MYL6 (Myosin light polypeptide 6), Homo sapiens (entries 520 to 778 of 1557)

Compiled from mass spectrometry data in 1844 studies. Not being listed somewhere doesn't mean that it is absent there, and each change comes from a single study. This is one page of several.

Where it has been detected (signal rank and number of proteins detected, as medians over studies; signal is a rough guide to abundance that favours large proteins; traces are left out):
- LS180 cells  #450 of 11000 (1 study)
- iPSC-derived neural stem cells (Homo sapiens with Zika virus)  #170 of 1500 (1 study)
- U-937 cells  #310 of 4900 (7 studies, 91 to 1100)
- OCI-AML3 cells  #290 of 4300 (3 studies, 210 to 2400)
- pancreatic ductal adenocarcinoma cells  #170 of 1400 (1 study)
- IGROV1 cells  #320 of 5200 (1 study)
- trigeminal ganglion  #210 of 2300 (1 study)
- skull  #290 of 4200 (2 studies, 160 to 410)
- GSC456 glioblastoma stem cells  #370 of 7000 (1 study)
- 3D intestinal model  #140 of 1100 (1 study)
- EA.hy926 cells  #400 of 7900 (2 studies, 220 to 570)
- medulloblastoma  #390 of 7700 (2 studies, 340 to 440)
- uterine fluid  #220 of 2400 (1 study)
- GP2d cells  #350 of 6200 (1 study)
- liver spheroids  #270 of 3700 (2 studies, 250 to 300)
- PEER cells  #260 of 3400 (1 study)
- SH-SY5Y cells  #380 of 7100 (16 studies, middle half 250 to 550)
- HFFF-TERT fibroblasts  #380 of 6900 (2 studies, 220 to 540)
- ES-2 cells  #320 of 4800 (1 study)
- umbilical artery  #100 of 500 (1 study)
- U2OS cells  #340 of 5400 (17 studies, middle half 170 to 430)
- cervix  #98 of 460 (1 study)
- HEL cells  #340 of 5500 (1 study)
- pancreas  #280 of 3600 (6 studies, 89 to 990)
- bone marrow-derived mesenchymal stromal cells  #120 of 650 (1 study)
- SIG-M5 cells  #350 of 5800 (1 study)
- 451Lu cells  #290 of 4000 (1 study)
- HFFF-TERT fibroblasts (Homo sapiens with Vaccinia virus)  #390 of 6900 (2 studies, 240 to 530)
- MKN cells  #220 of 2200 (1 study)
- astrocytes (Homo sapiens with Human immunodeficiency virus 1 with Severe acute respiratory syndrome coronavirus 2)  #350 of 5600 (1 study)
- primary hepatocytes  #330 of 4900 (3 studies, 300 to 1300)
- SK-N-BE(2)-C cells  #320 of 4700 (1 study)
- DAOY cells  #360 of 5900 (2 studies, 330 to 390)
- H292 cells  #190 of 1700 (1 study)
- C1R cells  #220 of 2200 (1 study)
- dermal lymphatic endothelial cells  #320 of 4600 (1 study)
- tear fluid  #220 of 2100 (8 studies, middle half 150 to 270)
- HT-1080 cells  #320 of 4600 (4 studies, 120 to 860)
- DU145 cells  #370 of 6200 (2 studies, 96 to 650)
- sonicate fluid  #200 of 1900 (2 studies, 170 to 240)
- neural progenitor cells  #300 of 4000 (6 studies, 100 to 640)
- LN-229 cells  #210 of 2000 (2 studies, 31 to 390)
- iPSC-derived dopaminergic neurons  #450 of 8800 (1 study)
- 22Rv1 cells  #340 of 5100 (9 studies, middle half 240 to 570)
- pancreatic cancer cells  #380 of 6300 (3 studies, 220 to 1800)
- bone marrow stromal stem cells  #290 of 3700 (1 study)
- HEK293 cells  #350 of 5200 (51 studies, middle half 240 to 470)
- small intestine epithelium  #140 of 890 (1 study)
- bronchoalveolar lavage fluid  #210 of 1800 (5 studies, 33 to 470)
- KKU-100 cells  #55 of 130 (1 study)
- 3D intestinal model (Homo sapiens with Entamoeba histolytica)  #170 of 1200 (1 study)
- dermal microvascular endothelial cells  #400 of 6700 (2 studies, 79 to 730)
- A549 cells (Homo sapiens with Influenza B virus)  #360 of 5300 (1 study)
- MCF7 cells  #320 of 4100 (36 studies, middle half 200 to 550)
- CHLA-266 cells  #260 of 2700 (1 study)
- peripheral blood mononuclear cells  #390 of 5900 (5 studies, 14 to 720)
- HK-2 cells (Homo sapiens with Severe acute respiratory syndrome coronavirus 2)  #340 of 4300 (1 study)
- pluripotent stem cell-derived neurons  #320 of 4100 (1 study)
- platelet-rich fibrin  #69 of 180 (1 study)
- LS174T cells  #350 of 4700 (2 studies, 150 to 550)
- MDA-MB-468 cells  #380 of 5600 (5 studies, 190 to 1200)
- LNCaP cells  #400 of 6000 (7 studies, 150 to 1200)
- cerebral organoids  #380 of 5400 (9 studies, middle half 340 to 520)
- PeTa cells  #320 of 3700 (1 study)
- H1688 cells  #240 of 2200 (1 study)
- gingival crevicular fluid  #160 of 880 (1 study)
- induced neurons  #400 of 5900 (5 studies, 120 to 1100)
- bone marrow  #330 of 3800 (2 studies, 55 to 600)
- bile duct  #280 of 2800 (2 studies, 38 to 520)
- KMS-34 cells  #360 of 4700 (1 study)
- iPSC-derived microglia  #430 of 6500 (3 studies, 89 to 710)
- saliva (microbial community with Homo sapiens)  #180 of 1100 (1 study)
- kidney stone  #110 of 400 (1 study)
- liver  #360 of 4700 (21 studies, middle half 250 to 600)
- sputum  #200 of 1400 (4 studies, 190 to 270)
- neurons  #410 of 5800 (1 study)
- pericytes (Homo sapiens with Human immunodeficiency virus 1 with Severe acute respiratory syndrome coronavirus 2)  #440 of 6500 (1 study)
- breast cell lines  #260 of 2300 (1 study)
- VL-17A cells  #430 of 6100 (1 study)
- skeletal muscle myotubes  #320 of 3400 (2 studies, 210 to 430)
- nasal epithelium ALI culture  #360 of 4300 (1 study)
- JJN-3 cells  #500 of 8400 (1 study)
- nasal epithelium ALI culture (Homo sapiens with Severe acute respiratory syndrome coronavirus 2)  #360 of 4300 (1 study)
- choroid plexus organoids  #440 of 6300 (1 study)
- HEK293T cells  #400 of 5100 (48 studies, middle half 280 to 510)
- esophagus  #300 of 2800 (6 studies, 41 to 470)
- NCI-H292 cells  #250 of 2000 (1 study)
- AsPC-1 cells  #360 of 4000 (3 studies, 120 to 600)
- U1 cells (Homo sapiens with Human immunodeficiency virus 1)  #450 of 6400 (1 study)
- NCI-H1568 cells  #480 of 7200 (1 study)
- Expi293F cells  #330 of 3400 (1 study)
- PEO1 cells  #450 of 6300 (1 study)
- KG-1 cells  #440 of 6000 (1 study)
- CD4+ CAR-T cells  #410 of 5100 (1 study)
- Kasumi-1 cells  #380 of 4500 (3 studies, 330 to 3100)
- RH36 cells  #370 of 4300 (1 study)
- NUGC cells  #270 of 2200 (1 study)
- intervertebral disc (Homo sapiens with Mycobacterium tuberculosis)  #210 of 1400 (1 study)
- Caco-2 cells (Homo sapiens with Severe acute respiratory syndrome coronavirus 2)  #410 of 5100 (4 studies, 350 to 480)
- 293T cells  #420 of 5400 (2 studies, 330 to 520)
- intracranial artery  #120 of 420 (1 study)
- nasal secretions  #220 of 1400 (1 study)
- endothelial cells  #300 of 2700 (2 studies, 80 to 520)
- germinal vesicle oocytes  #450 of 6000 (1 study)
- kidney organoids  #360 of 3800 (2 studies, 92 to 640)
- HCC827 cells  #390 of 4500 (2 studies, 260 to 530)
- QH cells  #350 of 3500 (1 study)
- A2780 cells  #460 of 6100 (4 studies, 150 to 790)
- Calu-3 cells  #510 of 7400 (2 studies, 77 to 940)
- chronic lymphocytic leukemia cells  #370 of 3800 (3 studies, 61 to 460)
- 293T cells (Homo sapiens with Severe acute respiratory syndrome coronavirus 2)  #520 of 7600 (1 study)
- UMRC-2 cells  #290 of 2400 (1 study)
- WM-266-4 cells  #300 of 2500 (1 study)
- 2-cell embryo  #460 of 6100 (1 study)
- 2102Ep cells  #340 of 3200 (1 study)
- Caco-2 cells  #400 of 4500 (7 studies, 120 to 700)
- myotubes  #300 of 2500 (3 studies, 98 to 1900)
- tubulointerstitium  #220 of 1300 (1 study)
- naive pluripotent stem cells  #400 of 4300 (1 study)
- A549 cells (Homo sapiens with Severe acute respiratory syndrome coronavirus 2)  #390 of 4100 (4 studies, 180 to 1100)
- mammary gland  #190 of 950 (1 study)
- urothelial cells  #530 of 7500 (1 study)
- Merkel cell carcinoma xenograft tumor (Homo sapiens with Mus musculus)  #640 of 11000 (1 study)
- gastric tumor tissue  #240 of 1500 (1 study)
- neuroblastoma cells  #300 of 2300 (2 studies, 50 to 550)
- WI-38 cells  #310 of 2500 (1 study)
- HepG2 cells  #490 of 6200 (19 studies, middle half 370 to 1200)
- 1BR3-hTERT cells  #540 of 7400 (1 study)
- urothelial cells (Homo sapiens with BK polyomavirus)  #540 of 7500 (1 study)
- renal proximal tubular epithelial cells (Homo sapiens with BK polyomavirus)  #540 of 7500 (1 study)
- motor cortex  #350 of 3000 (1 study)
- SK-MEL-28 cells  #530 of 7000 (2 studies, 250 to 800)
- prostate cancer cells  #420 of 4500 (4 studies, 230 to 790)
- inner limiting membrane  #160 of 670 (1 study)
- AML cells  #490 of 5800 (4 studies, 55 to 870)
- metastatic pancreatic ductal adenocarcinoma tumor  #530 of 7000 (1 study)
- cancer cell lines  #530 of 6900 (2 studies, 360 to 710)
- HCCLM3 cells  #490 of 5800 (1 study)
- Hs 578T cells  #480 of 5600 (2 studies, 300 to 670)
- AML blasts  #490 of 5800 (2 studies, 140 to 840)
- abdominal aorta  #160 of 600 (1 study)
- Huh7 cells (Homo sapiens with Severe acute respiratory syndrome coronavirus 2)  #500 of 5900 (2 studies, 460 to 550)
- bone marrow plasma cells  #460 of 4900 (2 studies, 200 to 720)
- meningioma  #220 of 1100 (3 studies, 72 to 340)
- SNU-423 cells  #540 of 6600 (1 study)
- buccal epithelial cells  #140 of 440 (1 study)
- left ventricle  #470 of 5000 (5 studies, 220 to 730)
- RT-112 cells  #340 of 2600 (2 studies, 98 to 580)
- HFFF-TERT fibroblasts (Homo sapiens with Human betaherpesvirus 5)  #560 of 7000 (2 studies, 490 to 630)
- A549 cells (Homo sapiens with Human adenovirus C serotype 5)  #500 of 5600 (1 study)
- metastatic tumor  #310 of 2100 (1 study)
- brain capillary  #130 of 390 (1 study)
- H1792 cells  #360 of 2900 (1 study)
- Tig120 fibroblasts  #400 of 3500 (1 study)
- cortical neurons  #320 of 2200 (1 study)
- MSTO-211H spheroids  #130 of 360 (1 study)
- WaGa cells (Homo sapiens with Merkel cell polyomavirus)  #450 of 4200 (1 study)
- HFFF2 cells (Homo sapiens with Human betaherpesvirus 5)  #570 of 6800 (1 study)
- MEL202 R625G-DEG cells  #620 of 7900 (1 study)
- iPSC-derived endothelial cells  #570 of 6700 (1 study)
- right atrium  #510 of 5200 (2 studies, 370 to 640)
- SW620 cells  #500 of 5000 (6 studies, 140 to 1900)
- differentiated neural progenitor cells  #550 of 5900 (1 study)
- lymph node perfusate  #280 of 1500 (1 study)
- IMR-32 cells  #410 of 3200 (1 study)
- NCM460 cells  #270 of 1300 (1 study)
- 3D bone model  #420 of 3300 (1 study)
- mammary xenograft tumor (Homo sapiens with Mus musculus)  #660 of 8100 (1 study)
- BE(2)-C cells  #540 of 5400 (2 studies, 240 to 840)
- occipital cortex  #450 of 3800 (1 study)
- pancreatic duct-like organoids  #530 of 5200 (2 studies, 110 to 950)
- renal proximal tubular epithelial cells  #640 of 7500 (1 study)
- bronchoalveolar lavage fluid (Homo sapiens with Severe acute respiratory syndrome coronavirus 2)  #200 of 720 (1 study)
- BT-549 cells  #570 of 5900 (4 studies, 66 to 1100)
- MO3.13 cells  #330 of 2000 (3 studies, 120 to 730)
- UT-7 cells  #570 of 5900 (1 study)
- OECM-1 cells  #610 of 6700 (1 study)
- OE33 cells  #510 of 4600 (2 studies, 490 to 520)
- RERF-LC-KJ cells  #430 of 3300 (1 study)
- T-ALL cells  #520 of 4800 (2 studies, 500 to 550)
- JeKo-1 cells  #570 of 5500 (1 study)
- 1411H cells  #350 of 2100 (1 study)
- SET-2 cells  #590 of 5900 (1 study)
- brain  #510 of 4500 (4 studies, 410 to 540)
- adipocytes  #470 of 3700 (2 studies, 350 to 590)
- NUGC-4 cells  #370 of 2300 (1 study)
- substantia nigra  #440 of 3200 (4 studies, 370 to 670)
- THP-1 macrophages (Homo sapiens with Vaccinia virus)  #660 of 7200 (1 study)
- middle temporal gyrus  #440 of 3200 (1 study)
- right atrial appendage  #490 of 3900 (1 study)
- MDA-MB-435 cells  #350 of 2000 (1 study)
- intestinal organoids  #270 of 1200 (2 studies, 120 to 420)
- parietal cortex  #480 of 3700 (1 study)
- sensorimotor cortex  #460 of 3200 (1 study)
- SK-N-BE(2) cells  #650 of 6600 (2 studies, 250 to 1100)
- blood  #380 of 2200 (2 studies, 280 to 480)
- NB1 cells  #740 of 8300 (2 studies, 230 to 1300)
- white matter  #360 of 2000 (6 studies, 290 to 1200)
- saliva  #190 of 540 (13 studies, middle half 180 to 250)
- 1321N1 cells  #850 of 11000 (1 study)
- Purkinje cells  #480 of 3400 (1 study)
- intervertebral disc  #310 of 1400 (1 study)
- synovial membrane  #690 of 7000 (1 study)
- vertebral bone marrow  #230 of 760 (1 study)
- SNU-C5 cells (Homo sapiens with Escherichia coli)  #800 of 9100 (1 study)
- MEG-01 cells  #720 of 7300 (2 studies, 610 to 820)
- Mast97 cells  #790 of 8700 (1 study)
- A549-hACE2 cells  #690 of 6700 (1 study)
- temporal cortex  #590 of 4800 (2 studies, 400 to 770)
- N/TERT-1 keratinocytes  #710 of 6900 (1 study)
- sural nerve  #260 of 920 (1 study)
- vertebral bone  #160 of 360 (1 study)
- bone marrow stromal cells  #450 of 2800 (2 studies, 440 to 460)
- testis  #530 of 3900 (2 studies, 87 to 980)
- SNU-C5 cells  #770 of 8000 (1 study)
- outer annulus fibrosus  #340 of 1500 (1 study)
- A549-hACE2 cells (Homo sapiens with Severe acute respiratory syndrome coronavirus 2)  #710 of 6700 (1 study)
- iPSC-derived cardiomyocytes  #500 of 3300 (7 studies, 55 to 1500)
- Huh-7 Lunet cells  #460 of 2700 (1 study)
- stem cell-derived cerebral organoids  #660 of 5600 (1 study)
- cultured adipocytes  #680 of 6000 (1 study)
- heart left ventricle  #490 of 3100 (5 studies, 160 to 940)
- soleus muscle  #610 of 4700 (2 studies, 330 to 890)
- BT-474 cells  #680 of 5800 (4 studies, 120 to 1600)
- thrombus  #380 of 1800 (2 studies, 54 to 700)
- UM-UC-3 cells  #580 of 4100 (2 studies, 230 to 930)
- C-33 A cells  #340 of 1400 (1 study)
- OCI cells  #490 of 2900 (1 study)
- hepatocytes  #550 of 3500 (7 studies, 260 to 720)
- SU.86.86 cells  #830 of 7900 (1 study)
- NLF cells  #560 of 3600 (1 study)
- cartilage chondrocytes  #530 of 3100 (1 study)
- MDA-MB-231-LM2 cells  #710 of 5600 (1 study)
- HEK293T cells (Homo sapiens with Human immunodeficiency virus 2)  #270 of 820 (1 study)
- pericytes  #770 of 6500 (1 study)
- decidua  #420 of 1900 (1 study)
- LGG275 astrocytoma cells  #710 of 5300 (1 study)
- dorsal subventricular zone  #270 of 770 (1 study)
- heart  #520 of 2800 (5 studies, 5 to 720)
- HAP1 cells  #830 of 7000 (11 studies, middle half 450 to 1100)
- cerebral cortex  #680 of 4600 (6 studies, 360 to 2400)
- VCaP cells  #790 of 6300 (2 studies, 390 to 1200)
- dental plaque (microbial community with Homo sapiens)  #500 of 2500 (1 study)
- temporal lobe  #620 of 3800 (1 study)
- intermediate monocytes  #650 of 4100 (1 study)
- proximal tubular epithelial cells  #810 of 6400 (1 study)
- LNCaP AI cells  #840 of 6700 (1 study)
- MUTZ-3 cells  #660 of 4200 (1 study)
- hippocampus  #660 of 4100 (4 studies, 240 to 2600)
- neural stem cells  #940 of 8400 (2 studies, 76 to 1800)
- NCI-H929 cells  #950 of 8500 (1 study)
- LUHMES cells  #710 of 4700 (2 studies, 540 to 870)
- amniotic fluid cells  #430 of 1800 (3 studies, 52 to 630)
- medulla oblongata  #560 of 2900 (1 study)
- retina  #660 of 4100 (2 studies, 400 to 920)
- OCI-AML2 cells  #750 of 5200 (2 studies, 210 to 1300)
- acute myeloid leukemia cells  #680 of 4300 (1 study)
- lateral ganglionic eminence  #290 of 770 (1 study)
- UPMM2 cells  #570 of 3000 (1 study)